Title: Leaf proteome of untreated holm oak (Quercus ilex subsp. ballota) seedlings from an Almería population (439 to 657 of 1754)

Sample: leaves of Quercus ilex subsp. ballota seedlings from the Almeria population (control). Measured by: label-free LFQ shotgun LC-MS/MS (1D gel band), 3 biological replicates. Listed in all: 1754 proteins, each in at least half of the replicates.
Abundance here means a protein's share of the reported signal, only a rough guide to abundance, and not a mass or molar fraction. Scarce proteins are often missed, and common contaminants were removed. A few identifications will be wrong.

rank	id	name	share (%)	seen_in
439	qilexprot_64293ppdbrPhenylpropenal	qilexprot_64293	0.019	3/3
440	qilexprot_31321ccdCarotenoid	qilexprot_31321	0.019	3/3
441	qilexprot_60062UBQ1Heat	qilexprot_60062	0.019	3/3
442	qilexprot_68347RCCRRed	qilexprot_68347	0.019	3/3
443	qilexprot_29588badhBetaine	qilexprot_29588	0.019	3/3
444	qilexprot_24752HR23Putative	qilexprot_24752	0.019	3/3
445	qilexprot_6759RPS740S	qilexprot_6759	0.019	3/3
446	qilexprot_56173UGT95B1Glycosyltransferas	qilexprot_56173	0.019	3/3
447	qilexprot_74537accAAcetyl	qilexprot_74537	0.019	3/3
448	qilexprot_40004yccKAldo/keto	qilexprot_40004	0.019	3/3
449	qilexprot_26103SPP2Probable	qilexprot_26103	0.018	3/3
450	qilexprot_32875ADH1Alcohol	qilexprot_32875	0.018	3/3
451	qilexprot_6949gadGlutamate	qilexprot_6949	0.018	3/3
452	qilexprot_6859THF1Protein	qilexprot_6859	0.018	3/3
453	qilexprot_47460acnAAconitate	qilexprot_47460	0.018	3/3
454	qilexprot_70672PNSB2Photosynthetic	qilexprot_70672	0.018	3/3
455	qilexprot_11498HPRGlycerate	qilexprot_11498	0.018	3/3
456	qilexprot_4080At5g47860AT5g47860/MCA23_2	qilexprot_4080	0.018	3/3
457	qilexprot_49279PAP3Plastid	qilexprot_49279	0.018	3/3
458	qilexprot_56315QOD1Quinone-oxidoreductas	qilexprot_56315	0.018	3/3
459	qilexprot_10047AGT1Serine--glyoxylate	qilexprot_10047	0.018	3/3
460	qilexprot_41846sct21-O-acylglucose:antho	qilexprot_41846	0.018	3/3
461	qilexprot_2063PIMT1Protein-L-isoaspartat	qilexprot_2063	0.018	3/3
462	qilexprot_10801eIF7Eukaryotic	qilexprot_10801	0.018	3/3
463	qilexprot_29263ATPBATP	qilexprot_29263	0.018	3/3
464	qilexprot_74362Xyl2Beta-xylosidase/alpha	qilexprot_74362	0.017	3/3
465	qilexprot_7036pfk6-phosphofructokinase	qilexprot_7036	0.017	3/3
466	qilexprot_39093BnaAnng39860DBnaAnng39860	qilexprot_39093	0.017	3/3
467	qilexprot_67952CSAProbable	qilexprot_67952	0.017	3/3
468	qilexprot_74741pgiGlucose-6-phosphate	qilexprot_74741	0.017	3/3
469	qilexprot_40937CXE1Carboxylesterase	qilexprot_40937	0.017	3/3
470	qilexprot_244YchF1Obg-like	qilexprot_244	0.017	3/3
471	qilexprot_57823CYP26-2Peptidyl-prolyl	qilexprot_57823	0.017	3/3
472	qilexprot_52996amtAminomethyltransferase	qilexprot_52996	0.017	3/3
473	qilexprot_27576fabGShort-chain	qilexprot_27576	0.017	3/3
474	qilexprot_38949loxLipoxygenase1.13.11.12	qilexprot_38949	0.017	3/3
475	qilexprot_36973eef1aEurkaryotic	qilexprot_36973	0.017	3/3
476	qilexprot_24222SIMLP-like	qilexprot_24222	0.017	3/3
477	qilexprot_29554BnaA07g12540DBnaA07g12540	qilexprot_29554	0.017	3/3
478	qilexprot_49389ARGAH1Arginase	qilexprot_49389	0.016	3/3
479	qilexprot_6933BOUMitochondrial	qilexprot_6933	0.016	3/3
480	qilexprot_22489CLPR1ATP-dependent	qilexprot_22489	0.016	3/3
481	qilexprot_54944RBP2RNA-binding	qilexprot_54944	0.016	3/3
482	qilexprot_76593PSA6PSA63.4.25.-	qilexprot_76593	0.016	3/3
483	qilexprot_26850HSP17.4B17.4	qilexprot_26850	0.016	3/3
484	qilexprot_71123FUM1Fumarate	qilexprot_71123	0.016	3/3
485	qilexprot_41199HSP23Small	qilexprot_41199	0.016	3/3
486	qilexprot_29178UAHUreidoglycolate	qilexprot_29178	0.016	3/3
487	qilexprot_34779arp60S	qilexprot_34779	0.016	3/3
488	qilexprot_78469IDH5Isocitrate	qilexprot_78469	0.016	3/3
489	qilexprot_8127MORF3Multiple	qilexprot_8127	0.016	3/3
490	qilexprot_73463CPLD2Haloacid	qilexprot_73463	0.016	3/3
491	qilexprot_24514PAP11Probable	qilexprot_24514	0.016	3/3
492	qilexprot_29580cpoxCoproporphyrinogen	qilexprot_29580	0.016	3/3
493	qilexprot_7937glnGlutamine	qilexprot_7937	0.016	3/3
494	qilexprot_4209ppo2Polyphenol	qilexprot_4209	0.016	3/3
495	qilexprot_211RPT6A26S	qilexprot_211	0.016	3/3
496	qilexprot_44984xd6Alpha/beta	qilexprot_44984	0.015	3/3
497	qilexprot_24628RPS540S	qilexprot_24628	0.015	3/3
498	qilexprot_70798BnaC06g35550DBnaC06g35550	qilexprot_70798	0.015	3/3
499	qilexprot_70567DXR1-deoxy-D-xylulose	qilexprot_70567	0.015	3/3
500	qilexprot_8283BnaAnng11920DBnaAnng11920D	qilexprot_8283	0.015	3/3
501	qilexprot_14192BPA1Binding	qilexprot_14192	0.015	3/3
502	qilexprot_20136TOM4040	qilexprot_20136	0.015	3/3
503	qilexprot_753BPA1Binding	qilexprot_753	0.015	3/3
504	qilexprot_2111eIF7Eukaryotic	qilexprot_2111	0.015	3/3
505	qilexprot_77605JAL19Jacalin-related	qilexprot_77605	0.015	3/3
506	qilexprot_74907hisNInositol	qilexprot_74907	0.015	3/3
507	qilexprot_65443atpHOligomycin	qilexprot_65443	0.015	3/3
508	qilexprot_45951alr2Aldo/keto	qilexprot_45951	0.015	3/3
509	qilexprot_67888ABA2Short	qilexprot_67888	0.015	3/3
510	qilexprot_45359agpADP-glucose	qilexprot_45359	0.015	3/3
511	qilexprot_31991Prd1Oligopeptidase	qilexprot_31991	0.015	3/3
512	qilexprot_73389PAT1Patatin3.1.1.-GO:0006	qilexprot_73389	0.015	3/3
513	qilexprot_48596At5g20060Phospholipase/ca	qilexprot_48596	0.015	3/3
514	qilexprot_13257mroAldose	qilexprot_13257	0.015	3/3
515	qilexprot_18706XYLBXylulose	qilexprot_18706	0.015	3/3
516	qilexprot_69179CLC1Clathrin	qilexprot_69179	0.015	3/3
517	qilexprot_55175At5g16450HMG	qilexprot_55175	0.015	3/3
518	qilexprot_17542hsp1722.0	qilexprot_17542	0.015	3/3
519	qilexprot_12941ap1Aspartic	qilexprot_12941	0.014	3/3
520	qilexprot_73875maeMalic	qilexprot_73875	0.014	3/3
521	qilexprot_68792FKBP12Peptidyl-prolyl	qilexprot_68792	0.014	3/3
522	qilexprot_18719APT1Adenine	qilexprot_18719	0.014	3/3
523	qilexprot_73958PGI1Glucose-6-phosphate	qilexprot_73958	0.014	3/3
524	qilexprot_17538rpt326S	qilexprot_17538	0.014	3/3
525	qilexprot_51203aocAllene	qilexprot_51203	0.014	3/3
526	qilexprot_30220garsGlycine--tRNA	qilexprot_30220	0.014	3/3
527	qilexprot_74226epabPABPGO:0009651	qilexprot_74226	0.014	3/3
528	qilexprot_19125CCR1Glycine-rich	qilexprot_19125	0.014	3/3
529	qilexprot_64360FBA3Probable	qilexprot_64360	0.014	3/3
530	qilexprot_71860AILP1Aluminum	qilexprot_71860	0.014	3/3
531	qilexprot_8434OSM34Osmotin-like	qilexprot_8434	0.014	3/3
532	qilexprot_19665rbsKRibokinase2.7.1.15GO:	qilexprot_19665	0.014	3/3
533	qilexprot_56435cp1Cysteine	qilexprot_56435	0.014	3/3
534	qilexprot_46276aocAllene	qilexprot_46276	0.014	3/3
535	qilexprot_44889frk1Fructokinase2.7.1.4GO	qilexprot_44889	0.014	3/3
536	qilexprot_23678PIPProline	qilexprot_23678	0.014	3/3
537	qilexprot_39789At1g21670DPP6	qilexprot_39789	0.014	3/3
538	qilexprot_29180EF2Elongation	qilexprot_29180	0.014	3/3
539	qilexprot_42997At5g25770Alpha/beta-Hydro	qilexprot_42997	0.014	3/3
540	qilexprot_20868f3h1Flavanone	qilexprot_20868	0.014	3/3
541	qilexprot_67032PBG1Proteasome	qilexprot_67032	0.013	3/3
542	qilexprot_56709hsp217.5	qilexprot_56709	0.013	3/3
543	qilexprot_73403AILP1Aluminum	qilexprot_73403	0.013	2/3
544	qilexprot_77519ADKAdenosine	qilexprot_77519	0.013	3/3
545	qilexprot_62079fnrFerredoxin--NADP	qilexprot_62079	0.013	3/3
546	qilexprot_41844frrNADH	qilexprot_41844	0.013	3/3
547	qilexprot_39380DBR2-alkenal	qilexprot_39380	0.013	3/3
548	qilexprot_945UGLYAH(S)-ureidoglycine	qilexprot_945	0.013	3/3
549	qilexprot_49147scsASuccinyl-CoA	qilexprot_49147	0.013	3/3
550	qilexprot_7377garsGlycyl-tRNA	qilexprot_7377	0.013	3/3
551	qilexprot_38624PFKATP-dependent	qilexprot_38624	0.013	3/3
552	qilexprot_75875NFS2Cysteine	qilexprot_75875	0.013	3/3
553	qilexprot_26365PURA1Transcription	qilexprot_26365	0.013	3/3
554	qilexprot_23600At1g56500Haloacid	qilexprot_23600	0.013	3/3
555	qilexprot_6972amy1Alpha-amylase3.2.1.60	qilexprot_6972	0.013	3/3
556	qilexprot_5291FKBP13Peptidyl-prolyl	qilexprot_5291	0.013	3/3
557	qilexprot_73816FLXL2Protein	qilexprot_73816	0.013	3/3
558	qilexprot_6161NtFrkFructokinase2.7.1.4	qilexprot_6161	0.013	3/3
559	qilexprot_68972sHspPutative	qilexprot_68972	0.013	3/3
560	qilexprot_72095QOD1Putative	qilexprot_72095	0.013	3/3
561	qilexprot_27311PYD3Beta-ureidopropionase	qilexprot_27311	0.013	3/3
562	qilexprot_8800HPPD4-hydroxyphenylpyruvat	qilexprot_8800	0.013	3/3
563	qilexprot_75715GLUGLU	qilexprot_75715	0.013	3/3
564	qilexprot_68937TIC22Protein	qilexprot_68937	0.013	3/3
565	qilexprot_57198PGSC0003DMG400020288DUF29	qilexprot_57198	0.013	3/3
566	qilexprot_5093PPL1PsbP-like	qilexprot_5093	0.013	3/3
567	qilexprot_60909opr512-oxophytodienoate	qilexprot_60909	0.012	3/3
568	qilexprot_13734tasAldo/keto	qilexprot_13734	0.012	3/3
569	qilexprot_5531groL60	qilexprot_5531	0.012	3/3
570	qilexprot_57873OEP80Outer	qilexprot_57873	0.012	3/3
571	qilexprot_7256fusAElongation	qilexprot_7256	0.012	3/3
572	qilexprot_64807forSerine	qilexprot_64807	0.012	3/3
573	qilexprot_16399PPD2PsbP	qilexprot_16399	0.012	3/3
574	qilexprot_70510galEUDP-glucose	qilexprot_70510	0.012	3/3
575	qilexprot_7419forSerine	qilexprot_7419	0.012	3/3
576	qilexprot_35029pin3Rhodanese-related	qilexprot_35029	0.012	3/3
577	qilexprot_41950LTA2Dihydrolipoyllysine-r	qilexprot_41950	0.012	3/3
578	qilexprot_71636vhatpVacuolar	qilexprot_71636	0.012	3/3
579	qilexprot_29429aactAcetyl-CoA	qilexprot_29429	0.012	3/3
580	qilexprot_52609b9-cis-epoxycarotenoid	qilexprot_52609	0.012	3/3
581	qilexprot_77212psbECytochrome	qilexprot_77212	0.012	3/3
582	qilexprot_23807HistoneGO:0006334nucleoso	qilexprot_23807	0.012	3/3
583	qilexprot_70775SCPLSerine	qilexprot_70775	0.012	3/3
584	qilexprot_52731PPD5PsbP	qilexprot_52731	0.012	3/3
585	qilexprot_67727mmsAMethylmalonate-semial	qilexprot_67727	0.012	3/3
586	qilexprot_20225atpGATP	qilexprot_20225	0.012	3/3
587	qilexprot_74117ndhMNAD(P)H-quinone	qilexprot_74117	0.012	3/3
588	qilexprot_20234CCD1Carotenoid	qilexprot_20234	0.012	3/3
589	qilexprot_10244thiJDJ-1	qilexprot_10244	0.012	3/3
590	qilexprot_29969rbpRNA	qilexprot_29969	0.012	3/3
591	qilexprot_6971SamS-adenosylmethionine	qilexprot_6971	0.012	3/3
592	qilexprot_5810At1g71310At5g47870GO:00007	qilexprot_5810	0.012	3/3
593	qilexprot_7930cad3Cinnamoyl	qilexprot_7930	0.012	3/3
594	qilexprot_4433NTRCNADPH-dependent	qilexprot_4433	0.012	3/3
595	qilexprot_34148BnaC04g30920DBnaC04g30920	qilexprot_34148	0.012	3/3
596	qilexprot_839ZKTGANGO:0015979	qilexprot_839	0.012	3/3
597	qilexprot_78564chi1Chitinase3.2.1.14	qilexprot_78564	0.012	2/3
598	qilexprot_17262HMGAHMG-Y-related	qilexprot_17262	0.011	3/3
599	qilexprot_61172UEV1DUbiquitin-conjugatin	qilexprot_61172	0.011	3/3
600	qilexprot_12453fbpFructose-1	qilexprot_12453	0.011	3/3
601	qilexprot_42874DHQS3-dehydroquinate	qilexprot_42874	0.011	3/3
602	qilexprot_32485RPS630S	qilexprot_32485	0.011	3/3
603	qilexprot_8964CLPB2Putative	qilexprot_8964	0.011	3/3
604	qilexprot_46336SCPL18Serine	qilexprot_46336	0.011	3/3
605	qilexprot_64663CBSX2CBS	qilexprot_64663	0.011	3/3
606	qilexprot_78578CPFTSYCell	qilexprot_78578	0.011	3/3
607	qilexprot_48531accAAcetyl-coenzyme	qilexprot_48531	0.011	3/3
608	qilexprot_11763Cyan7822_5694NmrA	qilexprot_11763	0.011	3/3
609	qilexprot_48836ze1Zeaxanthin	qilexprot_48836	0.011	3/3
610	qilexprot_28008hgdHomogentisate	qilexprot_28008	0.011	3/3
611	qilexprot_3803rispCytochrome	qilexprot_3803	0.011	3/3
612	qilexprot_76248MNR1(+)-neomenthol	qilexprot_76248	0.011	3/3
613	qilexprot_47620OEP37Outer	qilexprot_47620	0.011	3/3
614	qilexprot_52515SUFE1SufE-like	qilexprot_52515	0.011	3/3
615	qilexprot_74840gloBHydroxyacylglutathion	qilexprot_74840	0.011	3/3
616	qilexprot_54369sarsSeryl-tRNA	qilexprot_54369	0.011	3/3
617	qilexprot_56690MLP423MLP-like	qilexprot_56690	0.011	3/3
618	qilexprot_204HMR1HMG	qilexprot_204	0.011	3/3
619	qilexprot_55015ETFAElectron	qilexprot_55015	0.011	3/3
620	qilexprot_34282pr10APathogenesis-related	qilexprot_34282	0.011	3/3
621	qilexprot_40382FK2Fructokinase2.7.1.4GO:	qilexprot_40382	0.011	3/3
622	qilexprot_7496apxAscorbate	qilexprot_7496	0.011	3/3
623	qilexprot_22217aphFructosamine/Ketosamin	qilexprot_22217	0.011	3/3
624	qilexprot_56484ghrGlyoxylate/succinic	qilexprot_56484	0.011	3/3
625	qilexprot_13923LKHA4Leukotriene	qilexprot_13923	0.011	3/3
626	qilexprot_39689PIFIPost-illumination	qilexprot_39689	0.011	3/3
627	qilexprot_78511cbbYHAD-superfamily	qilexprot_78511	0.011	3/3
628	qilexprot_68173FKBP20-2Peptidyl-prolyl	qilexprot_68173	0.011	3/3
629	qilexprot_78459nbp128	qilexprot_78459	0.011	3/3
630	qilexprot_56399nuo5NADH	qilexprot_56399	0.011	3/3
631	qilexprot_33475LEJ2Putative	qilexprot_33475	0.011	3/3
632	qilexprot_46285PCK1Phosphoenolpyruvate	qilexprot_46285	0.011	3/3
633	qilexprot_66728At5g13200GEM-like	qilexprot_66728	0.011	3/3
634	qilexprot_76877IM30M30GO:0010027	qilexprot_76877	0.011	3/3
635	qilexprot_46432flkPutative	qilexprot_46432	0.011	3/3
636	qilexprot_74641PGDH1D-3-phosphoglycerate	qilexprot_74641	0.011	3/3
637	qilexprot_73358fnrFerredoxin--NADP	qilexprot_73358	0.011	3/3
638	qilexprot_1125ACT7Actin-73.1.2.15GO:0010	qilexprot_1125	0.011	3/3
639	qilexprot_39690nqoNADH-quinone	qilexprot_39690	0.01	3/3
640	qilexprot_77543davDSuccinate-semialdehyd	qilexprot_77543	0.01	3/3
641	qilexprot_17640USP1Universal	qilexprot_17640	0.01	3/3
642	qilexprot_41994pco099340aOxidoreductase1	qilexprot_41994	0.01	3/3
643	qilexprot_5080ndhSNAD(P)H-quinone	qilexprot_5080	0.01	3/3
644	qilexprot_74129cyf1Cysteine	qilexprot_74129	0.01	3/3
645	qilexprot_33997APS1Acid	qilexprot_33997	0.01	3/3
646	qilexprot_47052fkbp13Peptidyl-prolyl	qilexprot_47052	0.01	2/3
647	qilexprot_7134UPTG2Alpha-1	qilexprot_7134	0.01	3/3
648	qilexprot_50396rpl260S	qilexprot_50396	0.01	3/3
649	qilexprot_7654DAPFDiaminopimelate	qilexprot_7654	0.01	3/3
650	qilexprot_55722CPLD7Predicted	qilexprot_55722	0.01	3/3
651	qilexprot_55590DDI1DNA	qilexprot_55590	0.01	3/3
652	qilexprot_69398GSTF6Glutathione	qilexprot_69398	0.01	3/3
653	qilexprot_32525TaSAG2Seed	qilexprot_32525	0.01	3/3
654	qilexprot_32423NCEDNine-cis-epoxycaroten	qilexprot_32423	0.0099	3/3
655	qilexprot_19126RBG7Glycine-rich	qilexprot_19126	0.0099	3/3
656	qilexprot_35551CGL78BnaA03g09860D	qilexprot_35551	0.0099	3/3
657	qilexprot_24980ndbBNADH	qilexprot_24980	0.0098	3/3